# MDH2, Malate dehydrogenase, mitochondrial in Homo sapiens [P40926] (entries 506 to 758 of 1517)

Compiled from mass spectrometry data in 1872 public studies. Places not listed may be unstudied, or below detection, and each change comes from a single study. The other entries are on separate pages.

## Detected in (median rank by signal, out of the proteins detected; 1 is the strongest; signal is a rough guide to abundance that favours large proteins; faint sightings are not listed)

kidney organoids [#96 of 3800 (2 studies, 70 to 120)]
NCI-H1650 cells [#90 of 3300 (1 study)]
olfactory bulb [#86 of 3000 (2 studies, 44 to 130)]
HGEK-16 gingival keratinocytes (Homo sapiens with Aggregatibacter actinomycetemcomitans) [#90 of 3300 (1 study)]
transplanted colon organoids [#110 of 4700 (1 study)]
pluripotent stem cell-derived neurons [#100 of 4100 (1 study)]
monocyte-derived mature dendritic cells (Homo sapiens with Human alphaherpesvirus 1) [#98 of 3900 (1 study)]
SUM159PT cells [#120 of 5600 (6 studies, 32 to 160)]
muscle-tendon tissue [#86 of 3000 (1 study)]
A549-hACE2 cells [#130 of 6700 (1 study)]
conventional CD4+ T cells [#86 of 3000 (1 study)]
SNU-423 cells [#130 of 6600 (1 study)]
AC16 cells [#130 of 6500 (2 studies, 71 to 180)]
rectal cancer [#100 of 4000 (1 study)]
RCC4 cells [#130 of 6300 (1 study)]
temporal cortex [#110 of 4800 (2 studies, 95 to 130)]
293T cells (Homo sapiens with Severe acute respiratory syndrome coronavirus 2) [#140 of 7600 (1 study)]
SUIT-2 cells [#76 of 2300 (2 studies, 75 to 78)]
lung tumor [#110 of 4700 (5 studies, 37 to 300)]
mature monocyte-derived dendritic cells (Homo sapiens with human herpesvirus 2) [#99 of 3800 (1 study)]
QBI-293 cells [#130 of 7000 (1 study)]
teratoma [#94 of 3400 (1 study)]
MCF7 and T47D cells [#140 of 7400 (1 study)]
coronary artery endothelial cells [#100 of 3900 (4 studies, 13 to 180)]
BT-549 cells [#120 of 5900 (4 studies, 92 to 250)]
CD8+ CAR-T cells [#130 of 6400 (1 study)]
regulatory T cells [#90 of 3100 (1 study)]
A673 cells [#120 of 5900 (2 studies, 67 to 180)]
patient-derived tumoroids [#130 of 6600 (1 study)]
ACHN cells [#95 of 3400 (1 study)]
1BR3-hTERT cells [#140 of 7400 (1 study)]
craniopharyngioma [#98 of 3600 (1 study)]
OKF6/TERT1 cells [#100 of 4100 (1 study)]
germinal vesicle oocytes [#130 of 6000 (1 study)]
pancreatic cancer cell lines [#97 of 3500 (1 study)]
MOLT-4 cells [#120 of 5600 (2 studies, 94 to 150)]
PEER cells [#96 of 3400 (1 study)]
Burkitt lymphoma tumor [#120 of 4900 (1 study)]
LM3 cells [#120 of 5300 (1 study)]
monocyte-derived macrophages [#97 of 3400 (11 studies, middle half 84 to 130)]
SNU-C5 cells (Homo sapiens with Escherichia coli) [#160 of 9100 (1 study)]
SNU-C5 cells [#150 of 8000 (1 study)]
mesenchymal stem cells [#120 of 4800 (4 studies, 40 to 760)]
pancreatic ductal adenocarcinoma cells [#63 of 1400 (1 study)]
hCMEC/D3 cells [#120 of 5500 (2 studies)]
monocytes (Homo sapiens with Zika virus) [#89 of 2800 (1 study)]
low-grade serous ovarian cancer cells [#97 of 3400 (1 study)]
iPSC-derived neural cells [#150 of 8300 (1 study)]
monocyte-derived mature dendritic cells (Homo sapiens with Human alphaherpesvirus 2) [#100 of 3900 (1 study)]
entorhinal cortex [#120 of 4800 (1 study)]
EBC-1 cells [#120 of 5000 (2 studies, 85 to 150)]
umbilical cord blood [#79 of 2200 (1 study)]
CFPAC-1 cells [#79 of 2200 (2 studies, 74 to 84)]
KM12 cells [#130 of 5500 (2 studies, 64 to 190)]
honeycomb cyst airway [#100 of 3500 (1 study)]
skeletal muscle myotubes [#100 of 3400 (2 studies, 27 to 170)]
A549-hACE2 cells (Homo sapiens with Severe acute respiratory syndrome coronavirus 2) [#140 of 6700 (1 study)]
BJ-5ta cells [#140 of 6400 (1 study)]
HGEK-16 gingival keratinocytes [#95 of 3100 (1 study)]
trophectoderm stem cells [#94 of 3000 (1 study)]
PNT1A cells [#120 of 5300 (1 study)]
SK-MEL-147 cells [#150 of 8000 (1 study)]
MO3.13 cells [#74 of 1800 (4 studies, 33 to 87)]
iPSC-derived skeletal muscle cells [#59 of 1200 (1 study)]
thymus [#96 of 3100 (1 study)]
HaCaT cells (Homo sapiens with Human alphaherpesvirus 1) [#130 of 5800 (1 study)]
low-density neutrophils [#99 of 3200 (1 study)]
esophageal epithelium [#87 of 2500 (1 study)]
iPSC-derived neural stem cells [#68 of 1500 (1 study)]
iPSC-derived neural stem cells (Homo sapiens with Dengue virus) [#68 of 1500 (1 study)]
neural progenitor cells [#110 of 4000 (6 studies, 54 to 300)]
KM12L4a cells [#130 of 5600 (1 study)]
RPE1 cells [#97 of 3000 (6 studies, 75 to 170)]
keratinocytes [#110 of 4100 (6 studies, 50 to 230)]
HSC-6 cells [#100 of 3200 (1 study)]
tonsil [#110 of 3600 (2 studies, 100 to 110)]
GP2d cells [#140 of 6200 (1 study)]
WPMY-1 cells [#100 of 3100 (1 study)]
SK-HEP-1 cells [#110 of 3600 (1 study)]
EA.hy926 cells [#160 of 7900 (2 studies, 86 to 240)]
colorectal adenoma [#130 of 5200 (2 studies, 64 to 200)]
iPSC-derived cortical neurons [#130 of 5500 (2 studies, 110 to 150)]
oral squamous cell carcinoma tissue [#75 of 1700 (1 study)]
ileum [#110 of 3500 (1 study)]
MDA-MB-231 cells [#120 of 4100 (40 studies, middle half 80 to 170)]
UM-UC-3 cells [#120 of 4100 (2 studies, 100 to 140)]
bronchial epithelial cells [#110 of 3700 (3 studies, 45 to 170)]
dermal lymphatic endothelial cells [#130 of 4600 (1 study)]
proximal colon [#73 of 1600 (1 study)]
peripheral blood mononuclear cells [#140 of 5900 (5 studies, 11 to 220)]
HSB-2 cells [#110 of 3300 (1 study)]
3D bone model [#110 of 3300 (1 study)]
SUIT-2.028 cells [#78 of 1700 (1 study)]
LNCaP-abl cells [#81 of 1900 (1 study)]
MDA-MB-468 cells [#140 of 5600 (5 studies, 87 to 200)]
HBLAK cells [#92 of 2400 (1 study)]
kidney tubular epithelial cells [#180 of 9200 (1 study)]
HEK293T cells (Homo sapiens with Human immunodeficiency virus 1) [#53 of 800 (1 study)]
HFE cells [#77 of 1700 (1 study)]
triple-negative breast cancer cells [#90 of 2300 (1 study)]
NCI-H1568 cells [#160 of 7200 (1 study)]
terminal ileum [#74 of 1500 (1 study)]
MOLT-16 cells [#110 of 3400 (1 study)]
breast tumor [#110 of 3200 (9 studies, middle half 61 to 170)]
urinary bladder [#110 of 3100 (2 studies, 46 to 160)]
podocytes [#98 of 2700 (2 studies, 95 to 100)]
A549 cells (Homo sapiens with Human adenovirus C serotype 5) [#140 of 5600 (1 study)]
HCA2 fibroblasts [#85 of 2000 (1 study)]
THP-1 macrophages (Homo sapiens with Vaccinia virus) [#160 of 7200 (1 study)]
HGEK-16 gingival keratinocytes (Homo sapiens with Aggregatibacter aphrophilus) [#110 of 3300 (1 study)]
DU145 cells [#150 of 6200 (2 studies, 140 to 170)]
bone marrow mesenchymal stem cells [#120 of 4000 (3 studies, 86 to 240)]
limbal epithelial stem cells [#120 of 4100 (1 study)]
cardiac fibroblasts [#110 of 3200 (2 studies, 87 to 130)]
HPDE cells [#98 of 2500 (1 study)]
A549 cells (Homo sapiens with Simian adenovirus Y25 with Severe acute respiratory syndrome coronavirus 2) [#160 of 6400 (1 study)]
lentoid bodies [#180 of 8700 (1 study)]
BxPC-3 cells [#100 of 2800 (4 studies, 59 to 180)]
anus [#99 of 2600 (1 study)]
pancreatic tumor [#140 of 5100 (4 studies, 75 to 150)]
PC-3 and PC-3M cells [#100 of 2600 (1 study)]
LPS141 cells [#160 of 6600 (1 study)]
TEX cells [#160 of 6800 (1 study)]
JSQ-3 cells [#110 of 3300 (1 study)]
monocytes [#110 of 2900 (4 studies, 61 to 130)]
EGI-1 cells [#150 of 5800 (1 study)]
activated CD4+ T cells [#120 of 3400 (1 study)]
brain parenchyma [#48 of 570 (1 study)]
KBM-7 cells [#180 of 7500 (1 study)]
distal colon [#80 of 1600 (1 study)]
liver spheroids [#120 of 3700 (2 studies, 57 to 190)]
pericytes (Homo sapiens with Human immunodeficiency virus 1 with Severe acute respiratory syndrome coronavirus 2) [#160 of 6500 (1 study)]
ERα-CALUX cells [#140 of 4700 (1 study)]
bronchial epithelial cells (Homo sapiens with Severe acute respiratory syndrome-related coronavirus) [#150 of 5400 (1 study)]
SQ20B cells [#120 of 3200 (1 study)]
naive pluripotent stem cells [#130 of 4300 (1 study)]
skin fibroblasts [#130 of 4100 (9 studies, middle half 98 to 210)]
intermediate monocytes [#130 of 4100 (1 study)]
bronchial epithelial cells (Homo sapiens with Severe acute respiratory syndrome coronavirus 2) [#150 of 5400 (1 study)]
HMC3 cells [#190 of 8100 (2 studies, 180 to 200)]
A1847 cells [#140 of 4400 (1 study)]
iPSC-derived neural stem cells (Homo sapiens with Zika virus) [#80 of 1500 (1 study)]
urothelial cells [#180 of 7500 (1 study)]
foreskin fibroblasts [#120 of 3000 (3 studies, 100 to 540)]
CCRF-CEM cells [#130 of 3600 (1 study)]
small airway [#110 of 2600 (1 study)]
pericytes (Homo sapiens with Severe acute respiratory syndrome coronavirus 2) [#170 of 6500 (1 study)]
esophagus [#110 of 2800 (6 studies, 70 to 180)]
pancreatic tumor epithelium [#120 of 3200 (1 study)]
urothelial cells (Homo sapiens with BK polyomavirus) [#180 of 7500 (1 study)]
CA1 region of hippocampus [#160 of 5300 (1 study)]
VM-Cub-1 cells [#100 of 2400 (1 study)]
monocyte-derived dendritic cells [#98 of 2100 (1 study)]
OV81.2 cells [#180 of 7200 (1 study)]
BPH1 cells [#85 of 1600 (1 study)]
HBEC3-KT cells [#150 of 4600 (1 study)]
trophoblast stem cells [#160 of 5200 (2 studies, 100 to 210)]
blastocyst [#160 of 5800 (1 study)]
HCC38 cells [#67 of 960 (1 study)]
HFFF2 cells [#180 of 6700 (1 study)]
MFM223 and MDA-MB-231 cells [#180 of 6900 (1 study)]
mesangial cells [#180 of 6800 (1 study)]
MEL202 R625G-DEG cells [#200 of 7900 (1 study)]
HaCaT cells [#110 of 2300 (10 studies, middle half 76 to 120)]
IMR-90 cells [#190 of 7500 (1 study)]
epidermis of skin equivalent [#130 of 3700 (1 study)]
HK-2 cells (Homo sapiens with Severe acute respiratory syndrome coronavirus 2) [#150 of 4300 (1 study)]
HFF-1 cells [#150 of 4700 (4 studies, 120 to 190)]
AC16 cells (Homo sapiens with Severe acute respiratory syndrome coronavirus 2) [#150 of 4400 (1 study)]
luminal progenitor cells [#170 of 5800 (1 study)]
fibroblasts [#170 of 5700 (6 studies, 64 to 360)]
retina [#140 of 4100 (2 studies, 140 to 150)]
Tig120 fibroblasts [#130 of 3500 (1 study)]
white matter [#100 of 2000 (6 studies, 44 to 300)]
monocyte-derived mature dendritic cells [#140 of 3900 (1 study)]
ES-2 cells [#160 of 4800 (1 study)]
endometrial stromal cells [#80 of 1300 (1 study)]
dermal fibroblasts [#160 of 5300 (10 studies, middle half 150 to 190)]
stem cell-derived islets [#150 of 4700 (1 study)]
Caki-2 cells [#100 of 2100 (2 studies)]
SK-OV-3 cells [#130 of 3400 (6 studies, 23 to 180)]
head and neck squamous cell carcinoma tumor [#220 of 9200 (1 study)]
MRC-5 cells (Homo sapiens with Simian adenovirus Y25 with Severe acute respiratory syndrome coronavirus 2) [#180 of 5900 (1 study)]
prostate [#120 of 2500 (5 studies, 82 to 160)]
synovial fibroblasts [#110 of 2200 (3 studies, 100 to 260)]
mature monocyte-derived dendritic cells [#140 of 3800 (1 study)]
giant cell tumor of bone cells [#200 of 7000 (1 study)]
colon cancer cells [#180 of 6100 (1 study)]
epithelium overlying fibroblastic foci [#120 of 2500 (1 study)]
skin mast cells [#130 of 2900 (1 study)]
dermal interstitial fluid [#84 of 1300 (1 study)]
testicular peritubular cells [#120 of 2600 (2 studies, 95 to 140)]
cerebellar cortex [#80 of 1100 (2 studies, 17 to 140)]
myospheres [#120 of 2500 (1 study)]
MCF7-TR cells [#85 of 1300 (1 study)]
SEM cells [#220 of 8100 (1 study)]
pleura [#180 of 5500 (1 study)]
KKU-100 cells [#27 of 130 (1 study)]
RMG-1 cells [#120 of 2500 (1 study)]
thoracic aorta [#200 of 6800 (1 study)]
D283 Med cells [#240 of 9600 (1 study)]
macrophages [#150 of 3600 (2 studies, 130 to 160)]
BJ fibroblasts [#120 of 2500 (1 study)]
ovarian clear cell carcinoma cells [#190 of 6100 (1 study)]
NALM-6 cells [#220 of 8100 (1 study)]
Huh7 cells (Homo sapiens with SARS coronavirus) [#200 of 6500 (1 study)]
Ishikawa cells [#180 of 5400 (2 studies, 68 to 300)]
Hs 578T cells [#190 of 5600 (2 studies, 120 to 260)]
T24 cells [#170 of 4400 (4 studies, 58 to 870)]
dermal microvascular endothelial cells [#210 of 6700 (2 studies, 150 to 270)]
intestinal organoids [#88 of 1200 (2 studies, 21 to 160)]
gastric tumor tissue [#99 of 1500 (1 study)]
Caki-1 cells [#120 of 2200 (3 studies, 42 to 190)]
H1792 cells [#140 of 2900 (1 study)]
iPS cells [#150 of 3400 (5 studies, 110 to 200)]
retinal pigment epithelium [#220 of 7100 (1 study)]
ECRF24 cells [#150 of 3300 (1 study)]
RD cells (Homo sapiens with Enterovirus A71) [#130 of 2600 (1 study)]
iPSC-derived neuronal cells [#230 of 7600 (1 study)]
synovial membrane [#220 of 7000 (1 study)]
oral squamous cell carcinoma [#180 of 4600 (1 study)]
fibroblasts (Homo sapiens with Human betaherpesvirus 5) [#220 of 6900 (1 study)]
umbilical vein endothelial cells [#170 of 4100 (6 studies, 63 to 220)]
neuroblastoma cells [#110 of 1600 (3 studies, 44 to 210)]
kidney cortex [#150 of 3100 (3 studies, 18 to 170)]
coronary artery smooth muscle cells [#160 of 3600 (2 studies, 140 to 190)]
mammary epithelial and breast cancer cell lines [#180 of 4300 (1 study)]
adrenal medulla [#130 of 2400 (1 study)]
platelets [#150 of 3100 (7 studies, 130 to 700)]
midbrain organoids [#180 of 4400 (2 studies, 74 to 290)]
bone marrow stromal cells [#150 of 2800 (2 studies, 87 to 200)]
HFFF-TERT fibroblasts [#230 of 6900 (2 studies, 140 to 310)]
adipose tissue mast cells [#150 of 3000 (1 study)]
nasal mucosa [#140 of 2400 (2 studies, 110 to 160)]
HFFF-TERT fibroblasts (Homo sapiens with Vaccinia virus) [#230 of 6900 (2 studies, 160 to 310)]
MDA-MB-231-LM2 cells [#210 of 5600 (1 study)]
neural stem cell spheroids [#140 of 2600 (1 study)]
colon submucosa/wall [#150 of 3000 (1 study)]
HCT-15 cells [#220 of 5900 (2 studies, 190 to 240)]
3D intestinal model [#92 of 1100 (1 study)]
intervertebral disc [#110 of 1400 (1 study)]
duodenum [#100 of 1300 (2 studies, 89 to 120)]
subcutaneous adipose tissue [#160 of 3100 (4 studies, 70 to 330)]
decidua [#120 of 1900 (1 study)]
meibomian gland carcinoma cells [#180 of 3800 (1 study)]
adipocytes [#180 of 3700 (2 studies, 55 to 300)]
intracellular in epithelial cells (Pseudomonas aeruginosa with Homo sapiens) [#190 of 4200 (1 study)]
cartilage chondrocytes [#160 of 3100 (1 study)]
skin-derived mast cells [#190 of 4100 (1 study)]
oocytes [#130 of 1900 (1 study)]
SKOV3-IP1 cells [#240 of 6300 (1 study)]
frontal lobe [#160 of 3000 (1 study)]
HFFF-TERT fibroblasts (Homo sapiens with human cytomegalovirus) [#230 of 5800 (1 study)]